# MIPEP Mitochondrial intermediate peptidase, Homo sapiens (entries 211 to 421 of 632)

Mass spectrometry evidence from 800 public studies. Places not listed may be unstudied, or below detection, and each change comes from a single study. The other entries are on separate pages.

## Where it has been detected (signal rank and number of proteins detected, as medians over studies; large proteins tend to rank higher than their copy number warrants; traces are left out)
* 22Rv1 cells — no. 2200 of 5200 (7 studies, 1100 to 3500)
* EGI-1 cells — no. 2400 of 5800 (1 study)
* U1 cells (Homo sapiens with Human immunodeficiency virus 1) — no. 2500 of 6400 (1 study)
* cancer-associated fibroblasts — no. 2600 of 6700 (2 studies, 1900 to 3200)
* BE(2)-C cells — no. 2300 of 5400 (2 studies, 2200 to 2400)
* bronchial epithelial cells — no. 2100 of 4600 (2 studies, 1800 to 2400)
* induced hepatocytes — no. 2400 of 5900 (1 study)
* renal proximal tubular epithelial cells (Homo sapiens with BK polyomavirus) — no. 2700 of 7500 (1 study)
* liver metastasis — no. 2600 of 7000 (1 study)
* HEK293 Flp-In cells — no. 2900 of 8400 (1 study)
* QH cells — no. 1900 of 3500 (1 study)
* Hs 766T cells — no. 1700 of 2700 (1 study)
* ME-1 cells — no. 2400 of 5800 (1 study)
* HEK293T cells — no. 2400 of 5700 (30 studies, middle half 2000 to 3200)
* coronary artery endothelial cells — no. 2200 of 4800 (1 study)
* SW1710 cells — no. 1600 of 2500 (1 study)
* MOLM-13 cells — no. 2400 of 5800 (3 studies, 2000 to 2500)
* VL-17A cells — no. 2500 of 6100 (1 study)
* differentiated neurons — no. 1800 of 3200 (1 study)
* rectal cancer — no. 2000 of 4000 (1 study)
* MCF-7 cells — no. 2600 of 6400 (21 studies, middle half 2100 to 2900)
* NBL-S cells — no. 2000 of 3900 (1 study)
* glioblastoma primary cells — no. 1800 of 3200 (1 study)
* fibroblasts — no. 2800 of 7300 (3 studies, 2300 to 3200)
* germinal vesicle oocytes — no. 2500 of 6000 (1 study)
* SK-N-SH cells (Homo sapiens with West Nile virus) — no. 1800 of 3200 (1 study)
* cervical squamous cell carcinoma cells — no. 2600 of 6300 (1 study)
* adrenal gland — no. 2700 of 6900 (2 studies, 2400 to 3000)
* differentiated neural progenitor cells — no. 2500 of 5900 (1 study)
* N/TERT keratinocytes — no. 2200 of 4700 (1 study)
* limbal epithelial stem cells — no. 2100 of 4100 (1 study)
* A549-ACE2 cells (Homo sapiens with Severe acute respiratory syndrome-related coronavirus) — no. 2500 of 5700 (1 study)
* VM-Cub-1 cells — no. 1600 of 2400 (1 study)
* pluripotent stem cells — no. 2500 of 5600 (1 study)
* HSMM-C3 cells — no. 2100 of 4100 (1 study)
* intestinal epithelial cell monolayers — no. 2400 of 5500 (1 study)
* microglia — no. 2800 of 7200 (1 study)
* endometrium — no. 2100 of 4000 (1 study)
* ovarian tumor — no. 2800 of 7300 (3 studies, 1800 to 4400)
* T-REx-293 cells — no. 2800 of 7100 (2 studies, 2700 to 2900)
* iPSC-derived cardiomyocytes — no. 2600 of 6200 (5 studies, 2100 to 3400)
* granulosa cells — no. 2300 of 4600 (3 studies, 2100 to 3800)
* SK-BR-3 cells — no. 2500 of 5600 (1 study)
* pancreatic neuroendocrine neoplasm — no. 2800 of 7000 (1 study)
* OE19 cells — no. 1900 of 3200 (1 study)
* bladder cancer cell lines — no. 2300 of 4900 (1 study)
* SCaBER cells — no. 2500 of 5400 (1 study)
* giant cell tumor of bone cells — no. 2800 of 7000 (1 study)
* craniopharyngioma — no. 2400 of 5300 (1 study)
* A375 cells — no. 2600 of 6000 (12 studies, middle half 2100 to 2900)
* HFF-1 cells (Homo sapiens with Human betaherpesvirus 5) — no. 2400 of 5100 (1 study)
* HCCLM3 cells — no. 2600 of 5800 (1 study)
* SUIT-2 cells — no. 1700 of 2500 (1 study)
* PC-3 cells — no. 2700 of 6400 (9 studies, middle half 2400 to 3400)
* myocardium — no. 1800 of 2800 (1 study)
* osteoblasts — no. 2800 of 7100 (1 study)
* U2OS cells — no. 2800 of 7000 (10 studies, middle half 2000 to 3600)
* tumor — no. 2700 of 6200 (1 study)
* head and neck squamous cell carcinoma tumor — no. 3300 of 9200 (1 study)
* iPSC-derived retinal pigment epithelium — no. 3000 of 7600 (1 study)
* SKM-1 cells — no. 2600 of 6000 (1 study)
* low-grade serous ovarian cancer cells — no. 2000 of 3400 (1 study)
* JeKo-1 cells — no. 2500 of 5500 (1 study)
* gingival fibroblasts (Homo sapiens with Human alphaherpesvirus 1) — no. 2500 of 5200 (1 study)
* Mast97 cells — no. 3200 of 8700 (1 study)
* SK-HEP-1 cells — no. 2100 of 3600 (1 study)
* colorectal adenoma — no. 2500 of 5200 (2 studies, 2300 to 2700)
* HBEC3-KT cells — no. 2400 of 4600 (1 study)
* NCI-H1975 cells — no. 3100 of 7900 (1 study)
* AMO-1 cells — no. 2500 of 5300 (1 study)
* trophoblast stem cells — no. 2500 of 5200 (2 studies, 2400 to 2600)
* H9 embryonic stem cells — no. 2300 of 4600 (1 study)
* HFFF2 cells — no. 2800 of 6700 (1 study)
* OE33 cells — no. 2400 of 4600 (2 studies, 2300 to 2400)
* C3A cells — no. 2000 of 3400 (1 study)
* pancreatic tumor — no. 3200 of 8200 (2 studies, 3000 to 3300)
* iPS cells — no. 2200 of 3800 (4 studies, 1900 to 3300)
* HaCaT cells (Homo sapiens with Human alphaherpesvirus 1) — no. 2700 of 5800 (1 study)
* Ramos cells — no. 2800 of 6600 (3 studies, 2800 to 3900)
* AGS cells — no. 2500 of 5300 (3 studies, 2500 to 3100)
* CuFi-5 cells — no. 2100 of 3700 (1 study)
* bronchial epithelial cells (Homo sapiens with Severe acute respiratory syndrome-related coronavirus) — no. 2600 of 5400 (1 study)
* SK-N-SH cells (Homo sapiens with Japanese encephalitis virus) — no. 2000 of 3200 (1 study)
* RS4;11 cells — no. 2700 of 5800 (1 study)
* K562 cells — no. 2800 of 6200 (19 studies, middle half 2300 to 3800)
* NIH:OVCAR-3 cells — no. 2500 of 4900 (1 study)
* hTERT RPE-1 cells — no. 3100 of 7800 (2 studies, 2400 to 3900)
* MelJuSo cells — no. 2900 of 6700 (1 study)
* bronchial epithelial cells (Homo sapiens with Severe acute respiratory syndrome coronavirus 2) — no. 2600 of 5400 (1 study)
* RD cells — no. 3100 of 7700 (2 studies, 1900 to 4300)
* lung — no. 3500 of 9800 (2 studies, 2700 to 4300)
* lung adenocarcinoma cells — no. 3000 of 7100 (2 studies, 1400 to 4600)
* osteosarcoma cells — no. 3000 of 7100 (1 study)
* HUVEC — no. 3100 of 7500 (4 studies, 1800 to 4500)
* GAMG cells — no. 3000 of 7000 (2 studies, 2700 to 3300)
* A673 cells — no. 2800 of 5900 (2 studies, 2300 to 3200)
* colon goblet cells — no. 2900 of 6800 (1 study)
* fibroblasts (Homo sapiens with human cytomegalovirus) — no. 2900 of 6600 (1 study)
* TT cells — no. 3200 of 8100 (1 study)
* right atrial appendage — no. 2200 of 3900 (1 study)
* MRC-5 cells — no. 2800 of 5900 (1 study)
* diffuse intrinsic pontine glioma cells — no. 2200 of 3800 (1 study)
* T cells — no. 2400 of 4400 (1 study)
* U937 cells — no. 2800 of 5800 (5 studies, 2300 to 3000)
* pancreatic cancer cells — no. 2900 of 6300 (3 studies, 1000 to 4300)
* MEG-01 cells — no. 3100 of 7300 (2 studies, 2900 to 3300)
* SCC-25 cells — no. 2100 of 3300 (1 study)
* NCI-H929 cells — no. 3400 of 8500 (1 study)
* fibroblasts (Homo sapiens with Murine respirovirus) — no. 3100 of 7300 (1 study)
* Jurkat cells — no. 3000 of 6800 (11 studies, middle half 2700 to 3500)
* NB4 cells — no. 2800 of 6000 (1 study)
* A549 cells (Homo sapiens with Influenza B virus) — no. 2700 of 5300 (1 study)
* skeletal muscle — no. 2400 of 4400 (2 studies, 2200 to 2700)
* SK-OV-3 cells — no. 2600 of 4800 (3 studies, 350 to 3300)
* esophagus — no. 2800 of 5900 (2 studies)
* colon — no. 2400 of 4400 (4 studies, 970 to 2800)
* MNT-1 cells — no. 2800 of 5800 (2 studies, 1900 to 3600)
* hepatic stellate cells — no. 3000 of 6400 (1 study)
* ARPE-19 cells — no. 3400 of 8300 (1 study)
* CD4+ T cells — no. 3300 of 7700 (2 studies, 2300 to 4300)
* DKFZ-BT40 cells — no. 2800 of 5600 (1 study)
* cortical organoids — no. 2600 of 4700 (2 studies, 1700 to 3400)
* brain microvascular endothelial cells — no. 3000 of 6500 (2 studies, 2600 to 3400)
* HEK293A cells — no. 2500 of 4400 (1 study)
* placenta barrier model — no. 3100 of 7000 (1 study)
* synovial fibroblasts — no. 2900 of 6000 (1 study)
* 1321N1 cells — no. 3900 of 11000 (1 study)
* MRC-5 cells (Homo sapiens with Simian adenovirus Y25 with Severe acute respiratory syndrome coronavirus 2) — no. 2900 of 5900 (1 study)
* hepatocytes — no. 2500 of 4500 (5 studies, 1700 to 2700)
* JJN-3 cells — no. 3400 of 8400 (1 study)
* HFF-1 cells — no. 3200 of 7200 (2 studies, 2800 to 3600)
* monocyte-derived macrophages — no. 2800 of 5700 (6 studies, 1400 to 3500)
* OKF6/TERT1 cells — no. 2400 of 4100 (1 study)
* bone marrow mesenchymal stromal cells — no. 2900 of 5800 (1 study)
* iPSC-derived cardiomyocyte differentiation culture — no. 2500 of 4400 (1 study)
* T47D cells — no. 2700 of 5200 (6 studies, 1000 to 3300)
* MDA-MB-468 cells — no. 3100 of 6700 (3 studies, 2800 to 3500)
* HMy2.C1R cells — no. 3300 of 7700 (1 study)
* liver — no. 2700 of 5100 (11 studies, middle half 2500 to 3000)
* pancreatic stroma — no. 2800 of 5300 (1 study)
* iPSC-derived cardioids — no. 2600 of 4600 (1 study)
* C-28/I2 cells — no. 2400 of 3800 (1 study)
* pancreatic duct-like organoids — no. 2700 of 5200 (2 studies, 2600 to 2900)
* HEL92.1.7 cells — no. 2900 of 5800 (1 study)
* BT-549 cells — no. 3200 of 7000 (3 studies, 3000 to 3400)
* transplanted colon organoids — no. 2600 of 4700 (1 study)
* T24 cells — no. 3400 of 7700 (2 studies)
* ACHN cells — no. 2300 of 3400 (1 study)
* A431/CCKBR cells — no. 2300 of 3500 (1 study)
* NCI-H1568 cells — no. 3300 of 7200 (1 study)
* soleus muscle — no. 2300 of 3600 (1 study)
* exocrine pancreas parenchyma — no. 3000 of 5900 (1 study)
* MM6 cells — no. 3000 of 5900 (1 study)
* keratinocytes — no. 2500 of 4100 (4 studies, 2200 to 2600)
* THP-1 macrophages — no. 2900 of 5600 (4 studies, 2400 to 3400)
* neural progenitor cells — no. 3400 of 7500 (2 studies, 3200 to 3500)
* HSC-6 cells — no. 2200 of 3200 (1 study)
* induced neurons — no. 3400 of 7600 (3 studies, 2800 to 3900)
* synovial membrane — no. 3200 of 7000 (1 study)
* liver sinusoidal endothelial cells — no. 3200 of 6800 (1 study)
* MAST109 cells — no. 3600 of 8700 (1 study)
* T-ALL cells — no. 3400 of 7500 (1 study)
* cardiac microtissue — no. 2300 of 3300 (1 study)
* A375R cells — no. 3000 of 5600 (1 study)
* SH-SY5Y cells — no. 3500 of 8000 (10 studies, middle half 3400 to 3800)
* iPSC-derived neural cells — no. 3600 of 8300 (1 study)
* stem cell-derived cerebral organoids — no. 3000 of 5600 (1 study)
* cultured adipocytes — no. 3100 of 6000 (1 study)
* honeycomb cyst airway — no. 2400 of 3500 (1 study)
* intestinal organoid monolayers (Homo sapiens with microbial community) — no. 3200 of 6300 (1 study)
* skin fibroblasts — no. 3000 of 5700 (3 studies, 2300 to 4000)
* SCC13 cells — no. 2600 of 4400 (1 study)
* DKFZ-BT66 cells — no. 3000 of 5700 (1 study)
* heart — no. 2600 of 4300 (2 studies, 2400 to 2900)
* U251 cells — no. 3300 of 6600 (2 studies, 3200 to 3400)
* mammary xenograft tumor (Homo sapiens with Mus musculus) — no. 3600 of 8100 (1 study)
* iPSC-derived neuronal cells — no. 3500 of 7600 (1 study)
* KCNR cells — no. 3800 of 8700 (1 study)
* cardiac organoids — no. 2900 of 5200 (2 studies, 2700 to 3200)
* Mono-Mac-6 cells — no. 3100 of 6000 (1 study)
* tumor pericytes — no. 3000 of 5600 (1 study)
* MDA-MB-231 cells — no. 3200 of 6200 (15 studies, middle half 2500 to 3600)
* hepatocyte spheroids — no. 2500 of 3700 (1 study)
* cerebral organoids — no. 3000 of 5400 (3 studies, 2400 to 3300)
* DU145 cells — no. 3300 of 6200 (2 studies, 2900 to 3700)
* CD34+ hematopoietic stem/progenitor cells — no. 3500 of 7000 (1 study)
* HCT-15 cells — no. 3200 of 5900 (2 studies, 2100 to 4300)
* EA.hy926 cells — no. 3700 of 7900 (2 studies, 3000 to 4300)
* H441 cells — no. 3700 of 7700 (2 studies, 3500 to 3800)
* ES-2 cells — no. 2900 of 4800 (1 study)
* skin — no. 3000 of 5200 (3 studies, 1400 to 3600)
* skin organoid epidermis — no. 3500 of 7100 (1 study)
* MOLT-4 cells — no. 3100 of 5600 (2 studies, 3000 to 3200)
* SK-MEL-147 cells — no. 3700 of 8000 (1 study)
* KBM-7 cells — no. 3600 of 7500 (1 study)
* pericytes — no. 3400 of 6500 (1 study)
* MV4-11 cells — no. 3400 of 6700 (5 studies, 2300 to 3700)
* Flp-In 293 cells — no. 3700 of 7700 (1 study)
* iPSC-derived myoblasts — no. 3200 of 5700 (1 study)
* Ewing sarcoma xenograft tumors (Homo sapiens with Mus musculus) — no. 3200 of 5600 (1 study)
* aortic endothelial cells — no. 3900 of 8600 (1 study)
* MDA-MB-415 cells — no. 2700 of 4000 (1 study)
* THP-1 cells — no. 3300 of 6100 (8 studies, middle half 2500 to 3600)
* HCC1937 cells — no. 2700 of 4100 (1 study)
* MM.1S cells — no. 3300 of 5900 (7 studies, 2300 to 4800)
* H1299 cells — no. 3700 of 7500 (2 studies, 3300 to 4100)
* lung microvascular endothelial cells — no. 2900 of 4600 (1 study)
* NCI-H2030 cells — no. 3200 of 5600 (2 studies, 3100 to 3300)
* kidney endothelial cells — no. 3900 of 8500 (1 study)
* KG-1a cells — no. 3300 of 6000 (1 study)
* iPSC-derived microglia — no. 3500 of 6700 (2 studies, 3300 to 3800)